## Immunodepleted blood plasma proteome of non-depressed older adults (Homo sapiens)

Blood plasma was collected in EDTA tubes in the morning from older adults with no history of major depression or other major psychiatric disorder and no major cognitive impairment. They served as the comparison group in a study of late-life depression. Before digestion, the 14 most abundant plasma proteins (including albumin, immunoglobulins G and A, transferrin, fibrinogen, haptoglobin, complement C3 and apolipoproteins A-I and A-II) were removed by immunoaffinity chromatography, so the remaining mid- and low-abundance proteins could be measured.

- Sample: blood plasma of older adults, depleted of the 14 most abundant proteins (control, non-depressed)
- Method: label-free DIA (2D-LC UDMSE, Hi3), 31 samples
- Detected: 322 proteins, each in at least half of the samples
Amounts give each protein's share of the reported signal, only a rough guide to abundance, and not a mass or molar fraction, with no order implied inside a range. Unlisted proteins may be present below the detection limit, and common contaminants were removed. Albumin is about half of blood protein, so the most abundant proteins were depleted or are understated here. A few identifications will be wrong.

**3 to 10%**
- CP
- GC
- HPX
- SERPINA3

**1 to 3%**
- A1BG
- AHSG
- AMBP
- APCS
- APOB
- APOH
- C4A
- C4B
- C4BPA
- CFB
- CFH
- F2
- FGG
- FN1
- GSN
- HABP2
- HRG
- ITIH1
- ITIH2
- ITIH4
- KNG1
- PLG
- RBP4
- SERPINC1
- VTN

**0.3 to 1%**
- AFM
- AGT
- APOA4
- ARHGAP8
- AZGP1
- BASP1
- BCHE
- C1QA
- C1QB
- C1QC
- C1R
- C1S
- C3
- C5
- C6
- C8B
- C8G
- C9
- CFAP43
- CFI
- CLU
- COMP
- F12
- FCHO2
- FGA
- FGB
- FMOD
- HBB
- IGHM
- IGHV3-49
- IGKC
- KLKB1
- MCAM
- NEFM
- OPRL1
- PDE4DIP
- PGLYRP2
- PROS1
- SACS
- SERPIND1
- SERPINF1
- SERPINF2
- SERPING1
- VPS13C

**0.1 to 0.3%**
- APOC3
- APOE
- ATRN
- C2
- C7
- C8A
- CA1
- CD5L
- CDC42EP3
- CDH5
- CEP104
- CFHR1
- CFHR2
- CFP
- CLEC3B
- CPB2
- CPN2
- EFEMP1
- F10
- F13B
- F5
- F9
- FAN1
- FBLN1
- FETUB
- HIBADH
- IGFALS
- IGFBP4
- IGHG4
- ITIH3
- KHSRP
- LIFR
- LRG1
- LUM
- MASP2
- P0DOX7 Immunoglobulin kappa light chain
- PCOLCE
- PFN1
- PON1
- PON3
- PSMC3IP
- PTCD3
- PXDNL
- RNF213
- SERPINA4
- SERPINA5
- SERPINA7
- TF
- TNXB
- TUT7
- USP31
- VWF

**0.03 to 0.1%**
- A2M
- ACSS1
- ALB
- ALDH1A3
- ANPEP
- ARRDC3
- ATP8A1
- B2M
- BTD
- C1RL
- C4BPB
- CA2
- CDC20B
- CDK5RAP2
- CFD
- CFHR5
- CNDP1
- CRP
- CUL2
- DCTN2
- DES
- DNAH8
- DYRK1A
- ECM1
- EMD
- F11
- FAM47DP
- FCN3
- FUBP1
- GPLD1
- GPX3
- HBE1
- HGFAC
- HNRNPA2B1
- HSP90AB1
- HSP90B1
- IGF2
- IGFBP3
- IGHG3
- IGHV3-30-3
- IGLL5
- INTS4
- IQCE
- ITGAE
- KRT19
- LBP
- LCP1
- LPA
- LTF
- LYZ
- MASP1
- MMP17
- MST1
- MYH9
- P0DOX5 Immunoglobulin gamma-1 heavy chain
- PI16
- PIKFYVE
- PKN2
- POTEKP
- PPP1R26
- PRDX2
- PROC
- PSKH2
- PTGDS
- PZP
- QSOX1
- SERPINA10
- SERPINA6
- TELO2
- TFAM
- TGFBI
- TRIM27
- USP40
- VCAM1
- ZMYND8
- ZNHIT2

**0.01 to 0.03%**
- ACTBL2
- ACTN1
- ADIPOQ
- APOM
- B3GNT6
- CDH13
- CRISP3
- CRTAC1
- DNHD1
- DYTN
- EEF1A1
- F13A1
- FAM171A1
- FCGBP
- GAPDHS
- HK2
- HP
- HYI
- IGHA1
- IGLC6
- IL1RAP
- JCHAIN
- KNTC1
- LGALS3BP
- MCM3AP
- MST1L
- MYH14
- PCSK1
- PIBF1
- PLGLA
- POTEE
- PROZ
- RAB11FIP4
- RASAL1
- S100A8
- SCIN
- SERPINA1
- SHBG
- SOD3
- THBS1
- TNFSF11
- TRPS1
- TTF1
- TTR
- ZGRF1

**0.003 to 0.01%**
- ADAMTS13
- APOA2
- APOD
- APOF
- BRD10
- CABIN1
- CACNA1C
- CD1E
- CDH1
- CFAP61
- CST3
- DBH
- DRP2
- GP1BA
- GPATCH2L
- GPR55
- HBA1
- HELQ
- HSPA8
- ICAM1
- LDHB
- MINPP1
- NCAM1
- NFKB1
- NKX6-2
- NRXN1
- P0DOX2 Immunoglobulin alpha-2 heavy chain
- PEBP4
- PIK3C2B
- PKN1
- PON2
- PPBP
- PPIA
- PRAMEF19
- RPS6KB1
- SDR42E2
- SELENOP
- SNHG28
- SPTBN4
- TBL2
- TLE4
- TUBB
- UBA1
- UPP2
- VILL
- VIM
- VNN1
- YWHAZ

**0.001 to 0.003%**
- APOA1
- CFAP46
- CFAP47
- CPN1
- GNPTG
- GRM5
- MBL2
- MEPE
- MIA3
- PRDX1
- PSMB6
- SPTBN1
- TUBA1B
- UBB

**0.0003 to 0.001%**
- GID8
- HBD
- LILRA1
- PVALB
- SAA1
- SPG11
- TRBV24-1

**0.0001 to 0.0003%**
- ANXA9
- BST1
- ORM2
- VCL

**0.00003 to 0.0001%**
- HMG20A
- SAGE1

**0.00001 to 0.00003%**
- ORM1

The top is dominated by liver-secreted plasma proteins: carriers of heme, vitamin D, copper and retinol (hemopexin, vitamin D-binding protein, ceruloplasmin, RBP4), protease inhibitors such as alpha-1-antichymotrypsin and the inter-alpha-trypsin inhibitor heavy chains, and many complement and coagulation factors. The percentages are each protein's share of the total measured signal, not absolute amounts. Some proteins targeted by the depletion column, such as complement C3, fibrinogen chains and apolipoprotein A-II, are still detected at residual levels, so their ranks do not reflect their native abundance in plasma.